# Plasma metabolites in male C57BL/6J mice on high-fat diet versus chow

Male C57BL/6J mice were fed standard chow or a 60%-fat diet (with less carbohydrate) for six weeks, starting at six weeks of age. Fasting plasma was profiled by targeted HILIC LC-MS. Diet-induced obesity in this strain brings weight gain and insulin resistance.

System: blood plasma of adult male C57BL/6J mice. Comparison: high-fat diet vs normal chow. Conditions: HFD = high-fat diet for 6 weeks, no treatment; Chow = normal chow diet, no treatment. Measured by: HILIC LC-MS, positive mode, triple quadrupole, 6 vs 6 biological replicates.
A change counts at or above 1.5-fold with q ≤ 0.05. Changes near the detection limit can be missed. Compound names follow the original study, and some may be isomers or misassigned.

Of 109 compounds compared, 3 were higher and 6 lower in “HFD” than in “Chow”.

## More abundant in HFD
Molecule	Factor	Consistent replicates
Lysine	1.9×	6/6
N-Carbamoyl-beta-alanine	1.8×	6/6
CAR 20:0	1.6×	6/6

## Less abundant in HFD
Compound	Factor	Consistent replicates
CAR 22:6	2.3×	6/6
Glycine	1.9×	6/6
Creatinine	1.9×	6/6
Gamma-butyrobetaine	1.7×	6/6
CAR 3:0	1.7×	6/6
Kynurenine	1.5×	6/6

Glycine falls on the high-fat diet, a shift often reported in obesity and insulin resistance. Several carnitine-related compounds change: gamma-butyrobetaine (the carnitine precursor), propionylcarnitine and docosahexaenoylcarnitine fall, while arachidylcarnitine rises. These fit the different fat and protein content of the two diets as well as altered metabolism.